## Lipids of wild-type mouse white adipose tissue (negative-mode LC-MS/MS)

White adipose tissue from young adult male wild-type C57BL/6J mice was profiled by reversed-phase lipidomics in negative ion mode. This mode detects free fatty acids and polar lipids but not the triacylglycerols that make up most of an adipocyte's lipid.

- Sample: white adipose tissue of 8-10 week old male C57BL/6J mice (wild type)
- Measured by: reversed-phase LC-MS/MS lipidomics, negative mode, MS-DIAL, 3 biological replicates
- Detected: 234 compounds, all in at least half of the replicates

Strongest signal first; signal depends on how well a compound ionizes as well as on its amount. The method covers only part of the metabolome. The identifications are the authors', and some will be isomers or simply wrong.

- FA 18:1
- FA 18:2
- FA 16:0
- FA 16:1
- FA 18:0
- FA 18:3
- FA 22:6
- FA 20:1
- PC 18:0_18:2
- FA 20:5
- PC 16:0_18:2
- FA 14:0
- FA 20:4
- PI 18:0_20:4
- Cer 18:1;O2/24:1
- SM 18:1;O2/16:0
- FA 22:5
- PS 18:0_22:6
- FA 17:1
- FA 17:0
- FA 20:3
- PC 16:0_18:1
- FA 20:2
- PE 18:0_18:2
- PE O-16:1/22:6
- PE 18:1_18:2
- Cer 18:1;O2/24:0
- SM 18:1;O2/24:0
- PE O-16:1/20:4
- PC 18:1_18:2
- LPC 16:0
- PE 18:0_20:4
- FA 15:0
- PE 16:0_18:2
- PE 16:0_22:6
- Cer 18:1;O2/23:0
- SM 18:1;O2/24:1
- PE 18:0_22:6
- PC 16:0_20:4
- PC 16:0_16:0
- FA 22:1
- FA 18:4
- FA 19:1
- LPC 18:0
- PC 18:0_20:4
- Cer 18:1;O2/16:0
- PI 18:1_20:4
- PI 16:0_20:4
- PE 18:1_22:6
- PC 18:0_18:1
- PS 18:0_18:2
- FA 19:0
- Cer 18:1;O2/22:0
- PC 16:0_22:6
- PC 18:2_18:2
- PE O-16:1/22:5
- Cer 18:2;O2/24:1
- FA 20:0
- FA 16:2
- SM 18:1;O2/23:0
- PE O-18:1/20:4
- PE 18:1_20:4
- PC 18:0_22:6
- PE O-18:1/22:6
- PE O-16:1/18:1
- PC 18:0_20:3
- SM 36:1;O2
- PE 16:0_20:4
- FA 22:4
- PS 18:0_20:4
- FA 24:1
- PE 16:0_18:1
- PC 16:0_16:1
- SM 18:1;O2/22:0
- ADGGA 16:0_16:1_16:1
- FA 24:6
- PC 16:0_22:5
- LPC 18:2
- PS 18:0_22:5
- PE 18:2_18:2
- PS 18:0_18:1
- PE O-18:2/22:6
- PE O-16:1/18:2
- PI 18:0_20:5
- PE 18:0_18:1
- SM 18:1;O2/20:0
- FA 14:1
- Cer 18:1;O2/18:0
- Cer 18:2;O2/16:0
- PI 18:1_18:2
- PE O-16:1/20:5
- PC 16:0_20:5
- SM 18:2;O2/16:0
- CL 18:2_18:2_18:2_18:2
- FA 15:1
- PC 17:0_18:2
- PE 16:1_18:2
- PS 42:9
- PI 18:1_18:1
- PE 18:0_20:3
- PS 18:0_20:3
- PE O-18:2/18:1
- FA 17:2
- PC 18:0_20:5
- FA 16:4
- Cer 18:2;O2/22:0
- PC 20:1_18:2
- PE 18:0_22:5
- LPE 18:0
- PC 16:0_18:0
- PS 18:1_22:6
- PE 18:0_20:5
- PE 18:2_22:6
- FA 24:5
- PC 19:0_18:2
- HexCer 18:1;O2/24:0
- PG 16:0_18:1
- PC 18:1_20:5
- PI 18:0_20:3
- SM 18:2;O2/23:0
- Cer 18:2;O2/25:0
- PI 18:1_20:5
- PE O-18:3_22:6
- PI 18:0_22:6
- FA 16:3
- Cer 18:1;O2/20:0
- PI 17:0_20:4
- FA 19:2
- PC 18:2_22:6
- Cer 18:1;O2/25:0
- PE 18:1_20:5
- CL 18:1_18:2_18:2_18:2
- LPE 16:0
- PC 18:1_20:3
- CL 36:3_36:4
- PE O-18:1_20:5
- PS 16:0_22:6
- beta-Muricholic acid
- PC 16:1_18:2
- LPC 18:1
- Cer 18:0;O2/16:0
- PC 18:1_22:6
- PS 18:0_20:5
- Cer 18:2;O2/18:0
- CL 36:4_38:7
- SM 40:2;O2
- LPI 18:0
- PE 20:1_18:2
- PI 16:0_20:5
- SM 43:1;O2
- PI 18:1_20:3
- PI 34:0
- PE 16:0_20:5
- Cer 18:2;O2/23:0
- PE O-18:2/20:5
- Cholesterol sulfate
- HexCer 43:0;O3
- FA 22:2
- PE 17:0_18:2
- PE O-16:1/22:4
- LPI 20:4
- PE O-18:1/22:5
- FA 21:1
- PE O-18:1/18:1
- FAHFA 18:2/18:1
- HexCer 16:1;O2/26:0;O
- PE 16:1_22:6
- HexCer 41:1;O2
- PC 18:0_22:5
- LPE 18:1
- PS 18:1_18:2
- HexCer 18:1;O2/16:0
- PI 18:0_22:5
- PE O-16:1/16:1
- LPE 22:6
- PE 16:0_16:1
- PC 17:0_18:1
- FAHFA 16:0/18:1
- PC O-16:1/20:4
- LPE O-16:1
- SM 18:1;O2/21:0
- SM 39:1;O2
- PS 16:0_18:1
- PG 22:6_22:6
- SM 18:0;O2/24:1
- FAHFA 18:1/18:1
- LPE 18:2
- Cer 18:2;O2/20:0
- SM 37:1;O2
- PC O-18:1/16:0
- SM 41:2;O2
- SM 33:1;O2
- PI 18:0_18:1
- PS 19:0_22:6
- Cer 18:1;O2/26:1
- PC O-16:0/20:4
- PS 16:0_18:2
- OxPC 18:0_18:2+2O
- FA 22:3
- PE O-18:2/22:5
- PC 18:2_18:3
- FA 24:2
- PI 39:4
- PC 18:0_20:2
- PC O-18:1/20:4
- PG 16:0_18:2
- PE 18:1_22:5
- LPS 22:6
- PI 40:7
- HexCer 42:2;O2
- SM 32:1;O2
- PC 15:0_18:2
- PC 18:1_22:5
- PG 18:2_22:6
- PG 18:1_18:2
- PG 18:0_18:2
- PG 18:1_22:6
- PC O-16:0/22:6
- PG 18:1_18:1
- PC O-16:1/22:6
- FA 26:1
- CL 36:3_36:3
- PE O-16:1/20:3
- PC 18:0_18:0
- OxPE 18:1_20:3+1O
- PC 19:1_18:2
- SM 42:2;O3
- LPI 18:1
- PI 18:1_22:5
- PI 18:1_22:6
- Cholic acid
- PE O-14:1_22:6
- PE O-18:1_20:3
- PI 14:1_18:1

Free oleic, linoleic and palmitic acids dominate, mirroring the fatty acid composition of stored adipose fat. Part of this free acid may come from lipolysis during handling. Phospholipids and sphingolipids appear only at much lower intensities, as expected for a tissue whose polar lipids are confined to thin cytoplasm and membranes.